# Toxoplasma gondii Uncharacterized protein (TGGT1_248740)

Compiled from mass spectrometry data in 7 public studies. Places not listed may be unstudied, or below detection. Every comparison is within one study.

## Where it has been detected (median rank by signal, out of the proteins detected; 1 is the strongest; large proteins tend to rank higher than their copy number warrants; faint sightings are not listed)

- tachyzoites [#560 of 4400 (3 studies, 430 to 650)]
- cultured cells [#520 of 2600 (1 study)]

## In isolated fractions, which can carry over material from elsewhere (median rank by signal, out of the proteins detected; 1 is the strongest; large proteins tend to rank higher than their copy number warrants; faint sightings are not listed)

- tachyzoites, cytoskeleton [#200 of 980 (1 study)]

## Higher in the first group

- cultured human cells; Toxoplasma gondii infection vs uninfected: quantified only in infected (n=6)

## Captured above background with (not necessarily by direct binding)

- streptavidin pull-downs of biotinylated proteins from Toxoplasma gondii RH tachyzoites; TgTEP-TurboID vs wild type, 30 min biotin: quantified only in TgTEP-TurboID 30 min (n=3)